## SAMTOR (S-adenosylmethionine sensor upstream of mTORC1) in Homo sapiens

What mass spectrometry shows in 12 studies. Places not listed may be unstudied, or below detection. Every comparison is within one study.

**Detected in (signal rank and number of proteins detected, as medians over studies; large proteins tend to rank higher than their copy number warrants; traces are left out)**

- IMR-90 cells; no. 4900 of 7500 (1 study)

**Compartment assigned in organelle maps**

- cytosol; SGBS preadipocytes

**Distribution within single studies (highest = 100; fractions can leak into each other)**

- BE-13 cells 100, PEER cells 77, MOLT-14 cells 71, P12-ICHIKAWA cells 61, down to Jurkat cells 30

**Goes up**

- primary B cells isolated from human peripheral blood and cultured; EBV infection (2 days) vs uninfected: 1.8-fold (n=3)
- primary B cells isolated from human peripheral blood and cultured; EBV infection (4 days) vs uninfected: 2-fold (n=3)
- primary B cells isolated from human peripheral blood and cultured; EBV infection (7 days) vs uninfected: 2.3-fold (n=3)
- primary B cells isolated from human peripheral blood and cultured; EBV infection (14 days) vs uninfected: 2.3-fold (n=3)
- primary B cells isolated from human peripheral blood and cultured; EBV infection (28 days) vs uninfected: 2.2-fold (n=3)
- NP-40-insoluble fraction of human IMR90 lung fibroblasts; replicative senescent vs proliferative, both ATP-supplemented: 1.6-fold (n=4)
- human induced pluripotent stem cells differentiated into keratinocytes in culture; day 17 of differentiation vs day 0: quantified only in Day 17 (n=5)

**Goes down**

- human HEK293T cells; NDUFB10 knockout vs wild type: quantified only in wild type (n=3)
- human induced pluripotent stem cells 201B7 vs human dermal fibroblasts HDF1388 in culture; iPSC 201B7 vs parental dermal fibroblasts: quantified only in Fibroblasts (n=3)
- human LNCaP cells; compound T (48 h) vs DMSO: 1.8-fold (n=3)
- human PC3 cells; compound T (48 h) vs DMSO: 1.6-fold (n=3)
- human SEM B-cell acute lymphoblastic leukemia cells carrying an auxin-inducible degron on CTCF; CTCF degradation by IAA (24 h) vs untreated: 1.5-fold (n=3)
- human SEM B-cell acute lymphoblastic leukemia cells carrying an auxin-inducible degron on CTCF; CTCF degradation by IAA (48 h) vs untreated: 1.4-fold (n=3)

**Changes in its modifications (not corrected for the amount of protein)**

- S18 phosphorylation (Q1RMZ1): human NCI-H358 lung cancer cells; MRTX1257 (24 h) vs DMSO: 1.5-fold higher (n=4)
- S18 phosphorylation (Q1RMZ1): human MIA PaCa-2 pancreatic cancer cells; MRTX1257 (24 h) vs DMSO: 1.4-fold higher (n=4)
- S18 phosphorylation (Q1RMZ1): human RPE1 epithelial cells; DYRK1B-SFB overexpression (doxycycline, 36 h) vs DYRK1B control line: 1.5-fold higher (n=2)
- S18 phosphorylation (Q1RMZ1): human SW837 colorectal cancer cells; MRTX1257 (24 h) vs DMSO: 1.5-fold higher (n=4)
- T21 phosphorylation (Q1RMZ1): human pluripotent stem cells differentiating into cerebral organoids; 8 days vs 0 min of differentiation: 4.8-fold higher (n=4)